# Flavobacterium johnsoniae ATPase AAA-2 domain protein (Fjoh_2583)

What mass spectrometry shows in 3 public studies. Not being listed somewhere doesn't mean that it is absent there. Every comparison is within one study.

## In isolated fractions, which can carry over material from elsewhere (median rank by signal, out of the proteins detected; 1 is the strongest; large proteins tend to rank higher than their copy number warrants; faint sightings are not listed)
cultured cells, soluble fraction	#10 of 2400 (1 study)
cultured cells, membranes	#50 of 1700 (2 studies, 15 to 86)
cultured cells, culture medium	#220 of 1200 (1 study)
cultured cells, outer membrane	#280 of 1800 (1 study)